== Thiopurine S-methyltransferase (Tpmt), Mus musculus [O55060] ==

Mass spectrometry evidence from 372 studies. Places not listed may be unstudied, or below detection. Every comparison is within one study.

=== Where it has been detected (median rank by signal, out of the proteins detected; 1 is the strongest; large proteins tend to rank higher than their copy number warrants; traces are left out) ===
• oocytes and preimplantation embryos | rank 180 of 2600 (1 study)
• 2-cell embryo | rank 290 of 1800 (2 studies, 270 to 320)
• MII oocytes | rank 420 of 3800 (4 studies, 310 to 590)
• late 2-cell embryo | rank 510 of 5200 (2 studies, 490 to 530)
• metaphase II oocytes | rank 300 of 1600 (1 study)
• kidney | rank 550 of 5100 (25 studies, middle half 490 to 720)
• germinal vesicle oocytes | rank 470 of 3800 (2 studies, 360 to 580)
• urine | rank 360 of 2000 (1 study)
• late 1-cell embryo | rank 610 of 5200 (2 studies, 590 to 630)
• oocytes | rank 410 of 2000 (7 studies, 220 to 2100)
• 1-cell embryo | rank 410 of 2000 (2 studies, 380 to 440)
• 8-cell embryo | rank 460 of 1900 (4 studies, 310 to 640)
• 4-cell embryo | rank 450 of 1700 (4 studies, 400 to 550)
• morula | rank 560 of 2400 (4 studies, 460 to 930)
• full-grown oocytes | rank 660 of 3200 (2 studies, 540 to 780)
• liver | rank 900 of 4500 (95 studies, middle half 710 to 1100)
• large intestine | rank 1200 of 7300 (1 study)
• kidney (Mus musculus with Mouse kidney parvovirus) | rank 660 of 2100 (1 study)
• hepatocytes | rank 1300 of 6600 (3 studies, 1000 to 3400)
• lens fiber cells | rank 750 of 2300 (1 study)
• kidney tubules | rank 1300 of 6100 (2 studies, 1200 to 1400)
• gonadal adipose tissue | rank 1400 of 6400 (1 study)
• blastocyst | rank 1300 of 5100 (2 studies, 1100 to 1500)
• blood myeloid cells | rank 1400 of 6000 (1 study)
• pancreatic islets | rank 1700 of 8500 (2 studies, 800 to 2600)
• iKras PDAC cells | rank 1300 of 5100 (1 study)
• pluripotent stem cells | rank 1800 of 7000 (1 study)
• mini-oocytes | rank 1700 of 6000 (1 study)
• spinal cord stem cell cultures | rank 1600 of 4900 (1 study)
• testis | rank 1700 of 5500 (8 studies, middle half 1600 to 2000)
• stomach | rank 2100 of 7700 (3 studies, 1100 to 3700)
• reprogrammed hepatocytes | rank 1500 of 3800 (1 study)
• midbrain | rank 1900 of 5100 (1 study)
• lens | rank 1500 of 3100 (2 studies, 1300 to 1600)
• primary hepatocytes | rank 1900 of 4900 (2 studies, 750 to 3100)
• glomeruli | rank 2700 of 9700 (1 study)
• cortical cultures | rank 1800 of 4200 (1 study)
• cortex | rank 2300 of 6700 (1 study)
• kidney glomerulus | rank 2700 of 8800 (1 study)
• astrocytes | rank 2400 of 6800 (2 studies, 1900 to 3000)
• spleen | rank 2600 of 7500 (5 studies, 2300 to 5000)
• neural retina | rank 2400 of 6200 (2 studies, 2200 to 2600)
• retina | rank 2200 of 5400 (6 studies, 1200 to 3200)
• rectus femoris muscle | rank 1600 of 2700 (1 study)
• cerebellum | rank 2300 of 5700 (8 studies, middle half 2200 to 2400)
• cortical cultures (Mus musculus with Human alphaherpesvirus 1) | rank 2000 of 4100 (1 study)
• AML12 cells | rank 2000 of 4100 (3 studies, 1900 to 2400)
• epididymal white adipose tissue | rank 2400 of 5500 (4 studies, 660 to 2700)
• hypothalamus | rank 2600 of 6300 (5 studies, 1700 to 3600)
• glomerulus | rank 2300 of 5100 (2 studies, 1900 to 2700)
• reticulocytes | rank 1600 of 2500 (1 study)
• subcutaneous white adipose tissue | rank 2500 of 6100 (3 studies, 1800 to 4600)
• adipose tissue | rank 2600 of 6500 (1 study)
• forebrain | rank 2800 of 7600 (1 study)
• proximal colon | rank 2500 of 5900 (1 study)
• neocortex | rank 2300 of 5100 (1 study)
• calvarial osteoblasts | rank 2300 of 4800 (1 study)
• spermatogonia | rank 2500 of 5900 (2 studies, 1800 to 3300)
• thalamus | rank 3100 of 8800 (1 study)
• cerebrospinal fluid | rank 1800 of 2800 (1 study)
• neuroblastoma tumor | rank 3000 of 8200 (2 studies, 2300 to 3800)
• spinal cord | rank 2000 of 3400 (4 studies, 1300 to 2300)
• visceral adipose tissue | rank 3200 of 8700 (1 study)
• inhibitory forebrain neurons | rank 2100 of 3800 (1 study)
• thoracic aorta | rank 3100 of 7900 (1 study)
• nucleus accumbens | rank 2500 of 5400 (1 study)
• gastric epithelial cells | rank 2300 of 4400 (1 study)
• embryo head | rank 3000 of 7400 (1 study)
• retinal progenitor cells | rank 2400 of 4700 (1 study)
• small intestine | rank 2900 of 6900 (1 study)
• distal colon | rank 2800 of 6000 (1 study)
• neural stem cells | rank 2300 of 4000 (3 studies, 1700 to 3900)
• colon epithelial cells | rank 3100 of 7300 (2 studies, 2600 to 3600)
• splenic red pulp macrophages | rank 2900 of 6400 (1 study)
• subcutaneous adipose tissue | rank 3400 of 8700 (1 study)
• intestine | rank 2900 of 6000 (4 studies, 1800 to 3400)
• soleus muscle | rank 2600 of 4800 (3 studies, 1700 to 3500)
• ovary | rank 3100 of 6900 (2 studies, 2600 to 3600)
• B cells | rank 3200 of 7500 (1 study)
• brain | rank 2900 of 6000 (23 studies, middle half 2200 to 3700)
• bone marrow | rank 3000 of 6200 (1 study)
• colon | rank 3300 of 7500 (5 studies, 1400 to 4200)
• ML-1 cells | rank 3200 of 7000 (1 study)
• skeletal muscle | rank 3000 of 6100 (2 studies, 2300 to 3600)
• preosteoclasts | rank 2800 of 5600 (1 study)
• ventral tegmental area | rank 2200 of 3200 (1 study)
• brown adipose tissue | rank 2600 of 4700 (7 studies, 1500 to 3700)
• muscle stem cells | rank 3000 of 5900 (2 studies, 1800 to 4200)
• sperm | rank 2700 of 4600 (2 studies, 2600 to 2700)
• pancreatic cancer organoids | rank 2900 of 5100 (1 study)
• spinal cord neural stem cells | rank 3000 of 5400 (1 study)
• C2C12 myotubes | rank 3000 of 5300 (2 studies, 1400 to 4600)
• B16 cells | rank 3000 of 5600 (1 study)
• mammary xenograft tumor (Homo sapiens with Mus musculus) | rank 3700 of 8100 (1 study)
• prefrontal cortex | rank 3300 of 6200 (1 study)
• heart | rank 2900 of 4800 (8 studies, middle half 2600 to 3200)
• colon (Mus musculus with Citrobacter rodentium) | rank 2900 of 4700 (1 study)
• lung | rank 3400 of 6400 (10 studies, middle half 2700 to 3900)
• Hepa 1-6 cells | rank 3300 of 6100 (2 studies, 1700 to 4900)
• quadriceps muscle | rank 2700 of 4000 (1 study)
• hippocampus | rank 3500 of 6700 (12 studies, middle half 2700 to 4100)
• somites | rank 3700 of 7500 (1 study)
• lung fibroblasts | rank 3600 of 7100 (1 study)
• embryonic stem cells | rank 3100 of 5200 (17 studies, middle half 2600 to 3200)
• jejunum | rank 3900 of 7600 (2 studies, 3300 to 4400)
• activated splenocytes | rank 3200 of 5000 (1 study)
• anterior presomitic mesoderm | rank 3900 of 7500 (1 study)
• diaphragm | rank 3500 of 6100 (1 study)
• left atrium | rank 3300 of 5300 (2 studies)
• CGR8 cells | rank 3500 of 6000 (1 study)
• C2C12 cells | rank 3500 of 6100 (2 studies, 3000 to 4100)
• hippocampal neurons | rank 3900 of 7300 (2 studies, 3800 to 4000)
• MIN6 cells | rank 4200 of 8300 (1 study)
• skin fibroblasts | rank 3400 of 5400 (1 study)
• spinal cord macrophages | rank 4300 of 8400 (1 study)
• right ventricle | rank 3300 of 5100 (1 study)
• cortical astrocytes | rank 3800 of 6500 (1 study)
• LLC cells | rank 3500 of 5500 (1 study)
• aorta | rank 3300 of 4800 (1 study)
• left ventricle | rank 3300 of 4800 (2 studies, 3100 to 3400)
• right atrium | rank 3500 of 5500 (2 studies, 3400 to 3600)
• B16-F10 cells | rank 4100 of 7400 (1 study)
• podocytes | rank 4100 of 7400 (1 study)
• ileum | rank 3700 of 6100 (1 study)
• NIH-3T3 cells | rank 4000 of 6800 (1 study)
• gastruloids | rank 3600 of 5500 (1 study)
• dorsal root ganglion | rank 4200 of 7600 (2 studies, 3400 to 4900)
• cerebral cortex | rank 4000 of 6900 (6 studies, 2300 to 5300)
• pancreatic epithelial cells | rank 3600 of 5400 (1 study)
• striatum | rank 4000 of 6500 (5 studies, 2500 to 5400)
• primary myoblasts | rank 3800 of 6000 (1 study)
• CD8+ T cells | rank 4400 of 7700 (1 study)
• bone marrow-derived macrophages | rank 4000 of 6400 (4 studies, 1900 to 4100)
• cortical neurons | rank 3700 of 5500 (3 studies, 3100 to 3700)
• sciatic nerve | rank 4200 of 6700 (4 studies, 1700 to 4700)
• posterior presomitic mesoderm | rank 4400 of 7400 (1 study)
• Th2 cells | rank 4300 of 7200 (1 study)
• MH22a cells | rank 4000 of 6300 (1 study)
• liver sinusoidal endothelial cells | rank 4200 of 6500 (1 study)
• microglia | rank 4400 of 7000 (5 studies, 3100 to 6600)
• brain endothelial cells | rank 4500 of 7200 (1 study)
• spermatocytes | rank 4600 of 7000 (1 study)
• fibroblasts | rank 5000 of 7900 (1 study)
• CD4+ T cells | rank 4700 of 7100 (3 studies, 4000 to 4900)
• intestinal epithelial cells | rank 4800 of 7300 (1 study)
• embryonic fibroblasts | rank 4800 of 7300 (6 studies, 3500 to 5600)
• hepatoma cells | rank 5300 of 8600 (1 study)
• peritoneal macrophages | rank 4800 of 6800 (1 study)
• primary neurons | rank 5600 of 9200 (1 study)
• gonadal white adipocytes | rank 5200 of 7600 (1 study)
• IMG microglial cells | rank 5400 of 8100 (1 study)
• thymus | rank 5600 of 8000 (1 study)

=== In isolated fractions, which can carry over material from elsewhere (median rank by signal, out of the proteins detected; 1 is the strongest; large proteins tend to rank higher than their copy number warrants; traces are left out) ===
• kidney, nuclear extract | rank 590 of 7200 (1 study)
• liver, cytoplasm | rank 1100 of 6600 (1 study)
• mesothelial cells, cytosol | rank 890 of 4200 (1 study)
• liver, post-nuclear supernatant | rank 1100 of 3800 (1 study)
• liver, nuclear extract | rank 1500 of 6500 (1 study)
• brain microvessels, microvascular fragments | rank 2100 of 9100 (1 study)

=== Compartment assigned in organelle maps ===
• cytosol | E14TG2a cells

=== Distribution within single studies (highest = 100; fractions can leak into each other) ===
• 2-cell embryo 100, metaphase II oocytes 97, 8-cell embryo 81, germinal vesicle oocytes 73, down to blastocyst 9
• liver 100, kidney 89, brain 31
• 8-cell embryo 100, MII oocytes 99, morula 91, 4-cell embryo 90, down to blastocyst 41
• cerebellum 100, hippocampus 42, cerebral cortex 40
• kidney 100, liver 84, brain 21
• liver 100, kidney 96, stomach 38, large intestine 31, down to small intestine 6
• dorsal spinal cord 100, sciatic nerve 65, dorsal root ganglion 39, paw skin 31
• fractions of neural stem cells: cytosol 100, whole 43, nucleus 8
• cerebellum 100, tectum 80, olfactory bulb 73, septum 60, down to frontal cortex 45

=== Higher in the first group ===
• trametinib plus nintedanib (3 days) vs untreated — secreted proteins in concentrated culture supernatant of mouse 9091 pancreatic cancer cells — 1.7x (n=3)
• anti-CD40 (40 h) vs naive — B cells purified from lymph nodes of adult C57BL/6 mice — 4.9x (n=3)
• anti-IgM + anti-CD40 (40 h) vs naive — B cells purified from lymph nodes of adult C57BL/6 mice — 3.6x (n=3)
• CD3/CD28 stimulation for 48 h vs not stimulated, Foxk1 knockout — CD8+ T cells from wild-type mice — 1.6x (n=4)
• XO vs XX wild type — female 1.8 XX mouse embryonic stem cells — 1.7x (n=6)
• 120 h vs 0 h — mouse embryonic stem cell-derived gastruloids — 1.5x (n=3)
• differentiated enterocyte-like state (Wnt inhibition with IWP-2) vs crypt-like state (Wnt stimulation with CHIR99021) — mini-gut organoids grown from mouse Lgr5+ intestinal stem cells in Matrigel — 1.8x (n=3)
• differentiated (Wnt inhibition, IWP-2) vs crypt-like (Wnt stimulation, CHIR99021) — mini-gut organoids grown in Matrigel from mouse Lgr5+ intestinal stem cells — 1.8x (n=3)
• 4 weeks vs 1 week of age — kidney of C57BL/6J mice — 1.8x (n=10)
• hepatocyte Tsc1 knockout with RagA GTP vs wild type — livers of adult female mice after 24 h fasting — 1.3x (n=4)
• hepatocyte-specific Atg7 knockout vs control — cytoplasmic fraction of livers from 3-month-old C57BL/6 mice — 2.6x
• hepatocyte Atg7 knockout with p62 S351A vs control — cytoplasmic fraction of livers from 3-month-old C57BL/6 mice — 2.6x
• Ndufs4 knockout vs non-targeting control — allograft tumors of mouse melanoma cells grown in C57BL/6 mice — 1.6x (n=4)
• E15.5 vs E14 — neocortex lysate of CD-1 mice — 1.9x (n=3)
• postnatal day 5 vs day 2 — oocytes isolated from mouse ovaries — 2.3x (n=6)

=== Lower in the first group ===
• LPS and IL-4 (24 h) vs naive — CD19+ B cells sorted from lymph nodes of adult C57BL/6 mice — 3.5x (n=3)
• anti-CD40 + IL-4 (40 h) vs naive — B cells purified from lymph nodes of adult C57BL/6 mice — 3.1x (n=3)
• blastocyst vs full-grown oocyte — blastocysts from C57BL/6J female x PWK/PhJ male mice, cultured in vitro from 8-cell embryos vs full-grown oocytes of C57BL/6J female mice — 5.4x (n=2)
• CD3/CD28 activation for 48 h vs non-stimulated, empty vector — primary CD4+ T cells from mice transduced with an empty vector — 1.9x (n=4)
• wild-type C. rodentium-attached cells (6 dpi) vs uninfected — EpCAM+ colonic epithelial cells sorted from distal colon of C57BL/6 mice — 2.1x (n=3)
• CRM12 C. rodentium-attached cells (6 dpi) vs uninfected — EpCAM+ colonic epithelial cells sorted from distal colon of C57BL/6 mice — 2.1x (n=3)
• CYLD-deficient vs wild-type, day 3 of reprogramming — mouse embryonic fibroblasts and early iPSC colonies during reprogramming with Yamanaka factors — 1.8x (n=3)
• CYLD-deficient vs wild-type, day 4 of reprogramming — mouse embryonic fibroblasts and early iPSC colonies during reprogramming with Yamanaka factors — 2.2x (n=3)
• 48 h of epiblast-like cell induction vs untreated — mouse embryonic stem cells (E14TG2a) differentiated towards epiblast-like cells — 1.6x (n=4)
• epiblast-like stem cells (72 h) vs 2iL ground state — mouse E14Tg2a embryonic stem cells — 1.8x (n=3)
• 2iL to serum/LIF for 1 day vs 2iL — mouse E14Tg2a embryonic stem cells — 1.7x (n=3)
• 2iL to serum/LIF for 3 days vs 2iL — mouse E14Tg2a embryonic stem cells — 2.6x (n=3)
• 8 weeks high-fat diet vs 8 weeks regular chow — epididymal visceral white adipose tissue of mice — 6.5x (n=5)
• 4 weeks high-fat diet then 4 weeks chow vs 8 weeks regular chow — epididymal visceral white adipose tissue of mice — 7.7x (n=5)
• wild-type Citrobacter rodentium infection vs uninfected — intestinal epithelial cells isolated from the colon of mice — 1.8x (n=2)
• unilateral ureteral obstruction vs sham operation — kidney of adult mice — 6.1x (n=5)
• CDAHFD vs regular chow — liver of mice — 1.5x (n=6)
• CCl4 vs olive oil control — liver of male C57BL/6 mice — 1.4x (n=3)
• Suox knockout vs wild type — liver of mice — 1.5x (n=5)
• long-acting glucagon analogue vs vehicle, chow diet — liver of mice — 1.8x (n=4)
• APP NL-G-F knock-in vs wild type, 12 months old — CD11b-positive microglia isolated from cerebrum of mice — 2x (n=3)
• 4F mini-oocytes (day 21) vs in vivo fully grown oocytes — oocyte-like cells (mini-oocytes) induced in culture from mouse embryonic stem cells vs fully grown oocytes collected from ovaries of mice — 5.2x (n=3)
• 8F mini-oocytes (day 21) vs in vivo fully grown oocytes — oocyte-like cells (mini-oocytes) induced in culture from mouse embryonic stem cells vs fully grown oocytes collected from ovaries of mice — 3.4x (n=3)
• LPS vs untreated, in ROSA control knockout cells — RAW264.7-Dox-Cas9 mouse macrophage cells with Cas9 induced by doxycycline — 1.9x (n=3)
• early pachytene vs zygotene spermatocytes — sorted male germ cells from mouse testis — 1.6x (n=3)

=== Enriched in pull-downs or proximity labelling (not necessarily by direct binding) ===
• Nb381-DBF (GRID2-targeted) vs MBF-COOH photosensitizer — biotin-labeled proteins enriched from mouse cerebellum after in vivo photo-proximity labeling with labeling reagent 2 — quantified only in Nb381-DBF (n=2)

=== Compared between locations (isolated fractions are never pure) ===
• cerebellum vs frontal cortex — Mus musculus — 2.2x higher (n=8)
• dorsal spinal cord vs dorsal root ganglia — Mus musculus — 2.6x higher (n=6)
• kidney vs brain — Mus musculus — 2.8x higher (n=2)
• kidney vs brain — Mus musculus — 4.7x higher (n=2)
• kidney vs liver, ZT4 — Mus musculus nuclear extract — 3.3x higher (n=3)
• kidney vs liver, ZT7 — Mus musculus nuclear extract — 2.9x higher (n=3)
• kidney vs liver, ZT10 — Mus musculus nuclear extract — 2.6x higher (n=3)
• liver vs brain — Mus musculus — 3.2x higher (n=2)
• liver vs brain — Mus musculus — 4x higher (n=2)
• lung vs liver, ZT7 — Mus musculus nuclear extract — 2.5x lower (n=3)
• lung vs liver, ZT10 — Mus musculus nuclear extract — 7.1x lower (n=3)
• nucleus vs whole cell input — mouse neural stem cells — 5.7x lower (n=4)
• nucleus vs cytosol — mouse neural stem cells — 14x lower (n=4)
• outer nuclear layer vs photoreceptor segments, in control mice — Mus musculus — 1.5x lower (n=6)

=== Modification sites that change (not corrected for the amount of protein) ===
• S2 phosphorylation (O55060): long-acting glucagon analogue vs vehicle, chow diet — liver of mice — 1.8x lower (n=4)
• S34 phosphorylation (O55060): long-acting glucagon analogue vs vehicle, chow diet — liver of mice — 2x higher (n=4)
• S34 phosphorylation (O55060): 450 mOsm/l medium vs 350 mOsm/l control, both at 37 °C — quiescent primary lung fibroblasts from mice, grown to confluence in culture — 1.4x higher (n=2)
• S34 phosphorylation (O55060): 32 °C vs 37 °C, both in 350 mOsm/l medium — quiescent primary lung fibroblasts from mice, grown to confluence in culture — 1.5x lower (n=2)